## Homo sapiens Uncharacterized protein C12orf60 (C12orf60)

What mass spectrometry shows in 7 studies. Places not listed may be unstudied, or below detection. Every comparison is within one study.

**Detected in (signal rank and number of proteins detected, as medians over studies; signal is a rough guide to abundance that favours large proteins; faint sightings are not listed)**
• testis: #3800 of 5700 (1 study)

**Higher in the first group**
• covalent PIN1 inhibitor CL41 vs DMSO [cultured human cells]: 1.4-fold (n=2)
• covalent PIN1 inhibitor CL71 vs DMSO [cultured human cells]: 1.7-fold (n=2)
• covalent PIN1 inhibitor CL74 vs DMSO [cultured human cells]: 1.4-fold (n=2)
• JNJ-64619178 plus indisulam (96 h) vs DMSO [human PSN1 pancreatic cancer cells]: 2.2-fold (n=8)

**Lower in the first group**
• auxin-induced UPF1 depletion (15 h) vs DMSO [human HCT116 cells with auxin-inducible degron-tagged UPF1]: 1.8-fold (n=5)
• auxin-induced UPF1 depletion (18 h) vs DMSO [human HCT116 cells with auxin-inducible degron-tagged UPF1]: 2.1-fold (n=5)
• auxin-induced UPF1 depletion (24 h) vs DMSO [human HCT116 cells with auxin-inducible degron-tagged UPF1]: 2.1-fold (n=4)
• doxycycline-induced SPG7 E409Q vs uninduced (DMSO) [human HEK cells with inducible His-tagged SPG7]: 4.3-fold (n=5)
• day 2 vs day 0 of neuronal differentiation [H9 human embryonic stem cells differentiating into induced neurons by NGN2 induction]: 1.5-fold (n=2)
• day 4 vs day 0 of neuronal differentiation [H9 human embryonic stem cells differentiating into induced neurons by NGN2 induction]: 2.3-fold (n=2)
• day 6 vs day 0 of neuronal differentiation [H9 human embryonic stem cells differentiating into induced neurons by NGN2 induction]: 2.6-fold (n=2)
• day 8 vs day 0 of neuronal differentiation [H9 human embryonic stem cells differentiating into induced neurons by NGN2 induction]: 5-fold (n=2); this study has 2 more such comparisons

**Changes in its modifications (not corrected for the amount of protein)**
• T173 phosphorylation (Q5U649): brigatinib (2.5 µM, 24 h) vs untreated [human OVCAR-8 ovarian cancer cells]: 1.3-fold higher (n=3)